TG 16:0_12:0_18:1

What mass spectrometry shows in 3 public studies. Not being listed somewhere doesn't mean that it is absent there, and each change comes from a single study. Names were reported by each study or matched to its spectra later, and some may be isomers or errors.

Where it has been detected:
- bone (Homo sapiens) | 1 study
- lung (Mus musculus) | 1 study
- lung (Mus musculus with Mycobacterium tuberculosis) | 1 study
- bone marrow-derived macrophages (Mus musculus) | 1 study

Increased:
- LPS plus IFNγ vs untreated, in bone marrow-derived macrophages from mice: 15× (n=4)